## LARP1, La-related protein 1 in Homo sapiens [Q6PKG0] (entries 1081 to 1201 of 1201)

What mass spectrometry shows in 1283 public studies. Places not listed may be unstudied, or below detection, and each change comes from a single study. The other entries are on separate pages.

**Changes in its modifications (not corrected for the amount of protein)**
- S868 phosphorylation (Q6PKG0): 10% serum (10 min) vs untreated — human BT-474 cells — 2.2x lower (n=4)
- S868 phosphorylation (Q6PKG0): 10% serum (10 min) vs untreated — human DLD-1 cells — 4.1x lower (n=4)
- S868 phosphorylation (Q6PKG0): 10% serum (10 min) vs untreated — human ML-1 cells — 12x lower (n=4)
- S868 phosphorylation (Q6PKG0): cisplatin for 24 h vs untreated, V5-CT45 cells — human OVCAR5 ovarian cancer cells — 2.2x higher (n=4)
- S90 phosphorylation (Q6PKG0): CRP-XL (10 µg/ml, 5 min) vs resting — washed blood platelets from healthy adult volunteers — 2x lower (n=5)
- S90 phosphorylation (Q6PKG0): MRTX1257 (72 h) vs DMSO — human NCI-H358 lung cancer cells — 1.5x lower (n=4)
- S90 phosphorylation (Q6PKG0): overnight delay vs direct processing, both snap-frozen — mononuclear cells from acute myeloid leukemia patient blood, snap-frozen — 2.7x lower (n=2)
- S90 phosphorylation (Q6PKG0): okadaic acid vs untreated — human retinal pigment epithelial cells — 1.3x lower (n=3)
- S90 phosphorylation (Q6PKG0): MRTX1257 (72 h) vs DMSO — human SW837 colorectal cancer cells — 1.3x lower (n=4)
- T1071 phosphorylation (Q6PKG0): cisplatin for 24 h vs untreated, V5-CT45 cells — human OVCAR5 ovarian cancer cells — 2.3x lower (n=4)
- T1071 phosphorylation (Q6PKG0): DYRK1B-SFB overexpression (doxycycline, 36 h) vs DYRK1B control line — human RPE1 epithelial cells — 1.4x higher (n=2)
- T1071 phosphorylation (Q6PKG0): LB-100 (4 µM, 12 h) vs untreated — human SW-480 colorectal adenocarcinoma cells — 1.7x higher (n=4)
- T273 phosphorylation (Q6PKG0): vvDD-IL2 vaccinia virus infection vs mock — human PANC-1 pancreatic carcinoma cells — 1.4x lower (n=4)
- T273 phosphorylation (Q6PKG0): 4 days vs 0 min of differentiation — human pluripotent stem cells differentiating into cerebral organoids — 2.5x lower (n=4)
- T273 phosphorylation (Q6PKG0): 8 days vs 0 min of differentiation — human pluripotent stem cells differentiating into cerebral organoids — 3.7x lower (n=4)
- T303 phosphorylation (Q6PKG0): 10% serum (10 min) vs untreated — human cardiac myocytes (HCM) in culture — 3.3x higher (n=4)
- T303 phosphorylation (Q6PKG0): 10% serum (10 min) vs untreated — human DLD-1 cells — 82x higher (n=4)
- T303 phosphorylation (Q6PKG0): 10% serum (10 min) vs untreated — human HaCaT cells — 95x higher (n=4)
- T303 phosphorylation (Q6PKG0): 10% serum (10 min) vs untreated — human HepG2 cells — 6.8x higher (n=4)
- T303 phosphorylation (Q6PKG0): 10% serum (10 min) vs untreated — human MIA PaCa-2 cells — 1.8x higher (n=4)
- T303 phosphorylation (Q6PKG0): 10% serum (10 min) vs untreated — human ML-1 cells — 2.9x higher (n=4)
- T303 phosphorylation (Q6PKG0): trametinib (1 µM, 2 h) vs DMSO — human WM239a melanoma cells stably expressing BRAF V600E — 3.9x lower (n=4)
- T376 phosphorylation (Q6PKG0): hypoxia and glucose deprivation vs normoxia and glucose-replete — human 5637 bladder cancer cells — 3.8x lower (n=3)
- T376 phosphorylation (Q6PKG0): 30 min anti-IgM stimulation vs unstimulated, both with DMSO solvent — human BL-2 Burkitt lymphoma cells — 1.9x higher (n=2)
- T376 phosphorylation (Q6PKG0): 10% serum (10 min) vs untreated — human cardiac myocytes (HCM) in culture — 1.8x higher (n=4)
- T376 phosphorylation (Q6PKG0): VEGFA (5 min) vs untreated — human coronary artery endothelial cells in culture — quantified only in VEGFA 5 min (n=4)
- T376 phosphorylation (Q6PKG0): VEGFA (15 min) vs untreated — human coronary artery endothelial cells in culture — quantified only in VEGFA 15 min (n=4)
- T376 phosphorylation (Q6PKG0): bFGF (50 ng/ml, 5 min) vs PBS, both with DMSO pretreatment — human D425 medulloblastoma cells — 1.6x higher (n=3)
- T376 phosphorylation (Q6PKG0): bFGF (50 ng/ml, 5 min) vs PBS, both with Prostetin pretreatment — human D425 medulloblastoma cells — 1.6x higher (n=3)
- T376 phosphorylation (Q6PKG0): 10% serum (10 min) vs untreated — human DLD-1 cells — 2.2x higher (n=4)
- T376 phosphorylation (Q6PKG0): MRTX1257 (72 h) vs DMSO — human NCI-H358 lung cancer cells — 1.6x lower (n=4)
- T376 phosphorylation (Q6PKG0): 10% serum (10 min) vs untreated — human HaCaT cells — 3.2x higher (n=4)
- T376 phosphorylation (Q6PKG0): Salmonella infection (30 min) vs uninfected — human HCT116 cells — 2.8x lower (n=3)
- T376 phosphorylation (Q6PKG0): Salmonella infection (2 h) vs uninfected — human HCT116 cells — 2.3x lower (n=3)
- T376 phosphorylation (Q6PKG0): FGF4 (1 h) vs untreated — human MCF-7 breast cancer cells — 2.8x higher (n=3)
- T376 phosphorylation (Q6PKG0): EGF 5 nM (10 min) vs unstimulated in parental cells — human MCF7 breast cancer cells — 11x higher (n=3)
- T376 phosphorylation (Q6PKG0): EGF 5 nM (10 min) vs unstimulated in TAMR cells — human MCF7 breast cancer cells — 14x higher (n=3)
- T376 phosphorylation (Q6PKG0): 10% serum (10 min) vs untreated — human ML-1 cells — 2x higher (n=4)
- T376 phosphorylation (Q6PKG0): brigatinib (2.5 µM, 1 h) vs untreated — human OVCAR-8 ovarian cancer cells — 1.5x lower (n=3)
- T376 phosphorylation (Q6PKG0): vvDD-IL2 vaccinia virus infection vs mock — human PANC-1 pancreatic carcinoma cells — 1.6x lower (n=4)
- T376 phosphorylation (Q6PKG0): USP7 inhibitor (2 h) vs untreated — human retinal pigment epithelial cells — 2x higher (n=3)
- T376 phosphorylation (Q6PKG0): USP7 inhibitor (4 h) vs untreated — human retinal pigment epithelial cells — 1.6x higher (n=2)
- T376 phosphorylation (Q6PKG0): okadaic acid vs untreated — human retinal pigment epithelial cells — 4.4x higher (n=3)
- T376 phosphorylation (Q6PKG0): differentiated adipocytes (solvent) vs preadipocytes — differentiated human SGBS adipocytes at day 12 vs human SGBS preadipocytes — quantified only in preadipocytes (n=4)
- T376 phosphorylation (Q6PKG0): 4 days vs 0 min of differentiation — human pluripotent stem cells differentiating into cerebral organoids — 1.4x lower (n=4)
- T376 phosphorylation (Q6PKG0): 8 days vs 0 min of differentiation — human pluripotent stem cells differentiating into cerebral organoids — 1.5x lower (n=4)
- T376 phosphorylation (Q6PKG0): hypoxia and glucose deprivation vs normoxia and glucose-replete — human T24 bladder cancer cells — 3.4x lower (n=3)
- T376 phosphorylation (Q6PKG0): trametinib (1 µM, 2 h) vs DMSO — human WM239a melanoma cells stably expressing BRAF V600E — 3.3x lower (n=4)
- T515 phosphorylation (Q6PKG0): DPI vs untreated — human BE(2)-C MYCN-amplified neuroblastoma cells — 2.6x lower (n=3)
- T526 phosphorylation (Q6PKG0): 30 min anti-IgM stimulation vs unstimulated, both with DMSO solvent — human BL-2 Burkitt lymphoma cells — 1.4x lower (n=2)
- T526 phosphorylation (Q6PKG0): CRP-XL (10 µg/ml, 5 min) vs resting — washed blood platelets from healthy adult volunteers — 1.7x lower (n=5)
- T526 phosphorylation (Q6PKG0): 10% serum (10 min) vs untreated — human cardiac myocytes (HCM) in culture — 4x lower (n=4)
- T526 phosphorylation (Q6PKG0): VEGFA (15 min) vs untreated — human coronary artery endothelial cells in culture — 2.1x lower (n=4)
- T526 phosphorylation (Q6PKG0): orthochromatic stage vs polychromatophilic stage — FACS-sorted erythroid cells from in vitro differentiation of human CD34+ hematopoietic stem and progenitor cells — 2x higher (n=4)
- T526 phosphorylation (Q6PKG0): 10% serum (10 min) vs untreated — human HaCaT cells — 2x lower (n=4)
- T526 phosphorylation (Q6PKG0): calcium ionophore-derived EVs (30 min) vs PBS — human HMEC-1 microvascular endothelial cells — 1.6x higher (n=3)
- T526 phosphorylation (Q6PKG0): activation for 15 min vs unstimulated — human Jurkat T cells — 1.9x lower (n=3)
- T526 phosphorylation (Q6PKG0): overnight delay vs direct processing, both snap-frozen — mononuclear cells from acute myeloid leukemia patient blood, snap-frozen — 3.4x lower (n=2)
- T526 phosphorylation (Q6PKG0): cisplatin for 24 h vs untreated, V5 control cells — human OVCAR5 ovarian cancer cells — 1.8x lower (n=4)
- T526 phosphorylation (Q6PKG0): cisplatin for 24 h vs untreated, V5-CT45 cells — human OVCAR5 ovarian cancer cells — 3.5x lower (n=4)
- T526 phosphorylation (Q6PKG0): DYRK1B-SFB overexpression (doxycycline, 36 h) vs DYRK1B control line — human RPE1 epithelial cells — 1.5x higher (n=2)
- T526 phosphorylation (Q6PKG0): 2 µM rosiglitazone vs solvent control — differentiated human SGBS adipocytes at day 12 — 1.9x lower (n=4)
- T526 phosphorylation (Q6PKG0): SCF (8 min) vs untreated — human skin-derived mast cells cultured from skin — 2.5x lower (n=3)
- T526 phosphorylation (Q6PKG0): SCF (30 min) vs untreated — human skin-derived mast cells cultured from skin — 2.2x lower (n=3)
- T526 phosphorylation (Q6PKG0): SCF (8 min) vs untreated — human skin-derived mast cells cultured from foreskin tissue — 2.5x lower (n=3)
- T526 phosphorylation (Q6PKG0): SCF (30 min) vs untreated — human skin-derived mast cells cultured from foreskin tissue — 2.2x lower (n=3)
- T526 phosphorylation (Q6PKG0): lipid-tethered Siglec-9 glycopolypeptide vs vehicle, both with LPS for 5 min — CMAS knockout THP-1 macrophages stimulated with LPS — 1.7x lower (n=3)
- T526 phosphorylation (Q6PKG0): 10 µM ALGERNON (72 h) vs untreated — human U251 glioblastoma cells — 1.7x lower (n=4)
- T530 phosphorylation (Q6PKG0): okadaic acid vs untreated — human retinal pigment epithelial cells — 1.4x higher (n=3)
- T622 phosphorylation (Q6PKG0): rapamycin vs DMSO, both with anti-IgM — human BL-2 Burkitt lymphoma cells — 1.7x lower (n=2)
- T624 phosphorylation (Q6PKG0): CRP-XL (10 µg/ml, 5 min) vs resting — washed blood platelets from healthy adult volunteers — 1.4x lower (n=5)
- T649 phosphorylation (Q6PKG0): hypoxia and glucose deprivation vs normoxia and glucose-replete — human 5637 bladder cancer cells — 2.1x lower (n=3)
- T649 phosphorylation (Q6PKG0): cisplatin for 24 h vs untreated, V5 control cells — human OVCAR5 ovarian cancer cells — quantified only in V5 untreated (n=4)
- T649 phosphorylation (Q6PKG0): DYRK1B-SFB overexpression (doxycycline, 36 h) vs DYRK1B control line — human RPE1 epithelial cells — 1.6x higher (n=2)
- T649 phosphorylation (Q6PKG0): differentiated adipocytes (solvent) vs preadipocytes — differentiated human SGBS adipocytes at day 12 vs human SGBS preadipocytes — quantified only in preadipocytes (n=4)
- T649 phosphorylation (Q6PKG0): SCF (8 min) vs untreated — human skin-derived mast cells cultured from skin — quantified only in SCF 8 min (n=3)
- T649 phosphorylation (Q6PKG0): LB-100 (4 µM, 12 h) vs untreated — human SW-480 colorectal adenocarcinoma cells — 2.7x higher (n=4)
- T68 phosphorylation (Q6PKG0): insulin (10 nM, 15 min) vs unstimulated — human SH-SY5Y neuroblastoma cells, serum-starved for 4 h — 10x higher (n=5)
- T724 phosphorylation (Q6PKG0): HBSS starvation (1 h) vs fed DMEM — human A549 cells — 2.2x lower (n=6)
- T724 phosphorylation (Q6PKG0): 30 min anti-IgM stimulation vs unstimulated, both with DMSO solvent — human BL-2 Burkitt lymphoma cells — 1.4x lower (n=2)
- T724 phosphorylation (Q6PKG0): DYRK1A(WT)-SFB overexpression vs parental — human RPE-1 retinal pigment epithelial cells — 1.6x higher (n=4)
- T724 phosphorylation (Q6PKG0): 2 µM rosiglitazone vs solvent control — differentiated human SGBS adipocytes at day 12 — 17x higher (n=4)
- T724 phosphorylation (Q6PKG0): MRTX1257 (24 h) vs DMSO — human SW837 colorectal cancer cells — 1.3x lower (n=4)
- T770 phosphorylation (Q6PKG0): monkeypox virus infection (24 h) vs mock — human foreskin fibroblast HFF-1 cells — quantified only in MPXV 24 h (n=5)
- T780 phosphorylation (Q6PKG0): HBSS starvation (1 h) vs fed DMEM — human A549 cells — 3.6x lower (n=6)
- T782 phosphorylation (Q6PKG0): hypoxia and glucose deprivation vs normoxia and glucose-replete — human 5637 bladder cancer cells — 4.4x lower (n=3)
- T782 phosphorylation (Q6PKG0): HBSS starvation (1 h) vs fed DMEM — human A549 cells — 2.8x lower (n=6)
- T782 phosphorylation (Q6PKG0): Salmonella infection (2 h) vs uninfected — human HCT116 cells — 1.8x lower (n=3)
- T782 phosphorylation (Q6PKG0): Salmonella infection for 2 h vs 30 min — human HCT116 cells — 1.5x lower (n=3)
- T782 phosphorylation (Q6PKG0): okadaic acid vs untreated — human retinal pigment epithelial cells — 1.4x higher (n=3)
- T782 phosphorylation (Q6PKG0): LB-100 (4 µM, 12 h) vs untreated — human SW-480 colorectal adenocarcinoma cells — 1.7x higher (n=4)
- T782 phosphorylation (Q6PKG0): 10 µM ALGERNON (72 h) vs untreated — human U251 glioblastoma cells — 2.3x lower (n=4)
- T785 phosphorylation (Q6PKG0): hypoxia and glucose deprivation vs normoxia and glucose-replete — human 5637 bladder cancer cells — 4.3x lower (n=3)
- T785 phosphorylation (Q6PKG0): HBSS starvation (1 h) vs fed DMEM — human A549 cells — 2.8x lower (n=6)
- T785 phosphorylation (Q6PKG0): Salmonella infection (2 h) vs uninfected — human HCT116 cells — 1.8x lower (n=3)
- T785 phosphorylation (Q6PKG0): okadaic acid vs untreated — human retinal pigment epithelial cells — 1.6x higher (n=3)
- T785 phosphorylation (Q6PKG0): LB-100 (4 µM, 12 h) vs untreated — human SW-480 colorectal adenocarcinoma cells — 1.9x higher (n=4)
- T785 phosphorylation (Q6PKG0): MRTX1257 (24 h) vs DMSO — human SW837 colorectal cancer cells — 1.6x lower (n=4)
- T785 phosphorylation (Q6PKG0): 10 µM L41 (72 h) vs untreated — human U251 glioblastoma cells — 3.4x lower (n=4)
- T785 phosphorylation (Q6PKG0): 10 µM ALGERNON (72 h) vs untreated — human U251 glioblastoma cells — 3.3x lower (n=4)
- T785 and/or T788 phosphorylation (Q6PKG0): monkeypox virus infection (24 h) vs mock — human foreskin fibroblast HFF-1 cells — 2.1x lower (n=5)
- T788 phosphorylation (Q6PKG0): hypoxia and glucose deprivation vs normoxia and glucose-replete — human 5637 bladder cancer cells — 8.5x lower (n=3)
- T788 phosphorylation (Q6PKG0): HBSS starvation (1 h) vs fed DMEM — human A549 cells — 2.5x lower (n=6)
- T788 phosphorylation (Q6PKG0): overnight delay vs direct processing, both snap-frozen — mononuclear cells from acute myeloid leukemia patient blood, snap-frozen — 4.6x lower (n=2)
- T788 phosphorylation (Q6PKG0): okadaic acid vs untreated — human retinal pigment epithelial cells — 1.6x higher (n=3)
- T788 phosphorylation (Q6PKG0): MRTX1257 (24 h) vs DMSO — human SW837 colorectal cancer cells — 1.6x lower (n=4)
- T788 phosphorylation (Q6PKG0): hypoxia and glucose deprivation vs normoxia and glucose-replete — human T24 bladder cancer cells — 6.4x lower (n=3)
- T788 phosphorylation (Q6PKG0): 10 µM L41 (72 h) vs untreated — human U251 glioblastoma cells — 3.1x lower (n=4)
- T788 phosphorylation (Q6PKG0): 10 µM ALGERNON (72 h) vs untreated — human U251 glioblastoma cells — 3.3x lower (n=4)
- T865 phosphorylation (Q6PKG0): 10% serum (10 min) vs untreated — human DLD-1 cells — 6.5x lower (n=4)
- T865 phosphorylation (Q6PKG0): Humanin (200 nM, 12 h) vs untreated — patient-derived glioblastoma stem-like cells grown in culture — 4.8x higher (n=3)
- T865 phosphorylation (Q6PKG0): 10% serum (10 min) vs untreated — human HepG2 cells — 4.1x lower (n=4)
- T865 phosphorylation (Q6PKG0): 10% serum (10 min) vs untreated — human ML-1 cells — 10x lower (n=4)
- Y361 phosphotyrosine (Q6PKG0): BTK L528W vs wild-type BTK, both DMSO-treated — human TMD8 lymphoma cells expressing BTK — 1.3x lower (n=2)
- Y396 tyrosine phosphorylation (Q6PKG0): 3-IB-PP1 (15 min) vs DMSO — human TMD8 B-cell lymphoma cells expressing analog-sensitive CSK-T266G — 1.6x lower (n=2)
- Y633 phosphorylation (Q6PKG0): 30 min anti-IgM stimulation vs unstimulated, both with DMSO solvent — human BL-2 Burkitt lymphoma cells — 3.2x higher (n=2)
- Y633 phosphorylation (Q6PKG0): kinase-dead DYRK1A(K188R)-SFB vs wild-type DYRK1A-SFB overexpression — human RPE-1 retinal pigment epithelial cells — 1.7x lower (n=4)
- Y699 phosphorylation (Q6PKG0): 30 min anti-IgM stimulation vs unstimulated, both with DMSO solvent — human BL-2 Burkitt lymphoma cells — 5.4x higher (n=2)
- Y699 phosphotyrosine (Q6PKG0): BTK L528W vs wild-type BTK, both DMSO-treated — human TMD8 lymphoma cells expressing BTK — 1.6x higher (n=2)
- Y699 phosphotyrosine (Q6PKG0): pirtobrutinib vs DMSO in wild-type BTK cells — human TMD8 lymphoma cells expressing BTK — 1.6x higher (n=2)
- Y699 phosphotyrosine (Q6PKG0): pirtobrutinib vs DMSO in BTK L528W cells — human TMD8 lymphoma cells expressing BTK — 1.4x higher (n=3)